Title: focA, Formate channel FocA in Escherichia coli [P0AC23]

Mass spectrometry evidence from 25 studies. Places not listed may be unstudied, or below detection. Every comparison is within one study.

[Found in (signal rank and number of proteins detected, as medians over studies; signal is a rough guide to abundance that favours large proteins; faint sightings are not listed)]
cultured cells; no. 1100 of 2100 (19 studies, middle half 790 to 1300)
cultured cells (Escherichia coli with Escherichia phage hildybeyeler); no. 1300 of 2400 (1 study)
biofilm; no. 1200 of 2100 (2 studies, 1200 to 1300)

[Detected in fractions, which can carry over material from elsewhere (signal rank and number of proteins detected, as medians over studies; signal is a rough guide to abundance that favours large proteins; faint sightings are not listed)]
cultured cells, membrane vesicles, gradient fraction 4; no. 380 of 2000 (1 study)
cultured cells, membrane vesicles, gradient fraction 3; no. 370 of 1600 (1 study)
cultured cells, membranes; no. 340 of 1300 (1 study)
cultured cells, membrane vesicles, gradient fraction 5; no. 440 of 2000 (1 study)
cultured cells, insoluble fraction; no. 430 of 1900 (1 study)
cultured cells, membrane vesicles, gradient fraction 6; no. 510 of 2000 (1 study)

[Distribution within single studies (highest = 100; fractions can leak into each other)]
fractions of cultured cells: membrane vesicles, gradient fraction 4 100, membrane vesicles, gradient fraction 3 87, membrane vesicles, gradient fraction 5 78, membrane vesicles, gradient fraction 6 60, down to membrane vesicles 27

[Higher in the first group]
sdsR deletion vs wild type [Escherichia coli K-12 MG1655 cells grown in Gutnick minimal medium and nitrogen-starved for 24 h]: 1.3× (n=3)

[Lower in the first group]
dnaKJ deletion vs wild type [Escherichia coli MG1655 cells grown in LB]: 1.6× (n=2)
dnaKJ and lon deletion vs wild type [Escherichia coli MG1655 cells grown in LB]: 2.1× (n=2)
CP4-57 prophage deletion vs wild type, both with pMW118 vector [Escherichia coli BW25113 cultures carrying the pMW118 vector]: 2× (n=3)
ssrA deletion vs wild type, both with pMW118 vector [Escherichia coli BW25113 cultures carrying the pMW118 vector]: 2.1× (n=3)
hfq deletion vs wild type [Escherichia coli K-12 MG1655 cells grown in Gutnick minimal medium and nitrogen-starved for 24 h]: 2.3× (n=3)

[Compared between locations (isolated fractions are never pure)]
Tris/Triton X-100-soluble fraction vs Tris-soluble fraction [Escherichia coli K-12 MG1655 cells grown in LB to early stationary phase]: quantified only in Triton-soluble (n=3)